**L-lactate dehydrogenase A chain (LDHA) in Macaca fascicularis**

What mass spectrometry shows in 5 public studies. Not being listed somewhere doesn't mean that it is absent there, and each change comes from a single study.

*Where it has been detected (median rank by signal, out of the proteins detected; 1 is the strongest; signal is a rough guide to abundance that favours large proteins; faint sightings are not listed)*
- liver: no. 37 of 4300 (1 study)
- spinal cord: no. 74 of 5200 (1 study)
- cerebral cortex: no. 88 of 5300 (1 study)
- sperm: no. 70 of 1500 (1 study)
- cerebrospinal fluid: no. 430 of 640 (1 study)

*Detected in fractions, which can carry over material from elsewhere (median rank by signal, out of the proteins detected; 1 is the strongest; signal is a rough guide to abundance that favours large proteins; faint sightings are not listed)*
- cerebral cortex, synaptosomes: no. 550 of 7900 (1 study)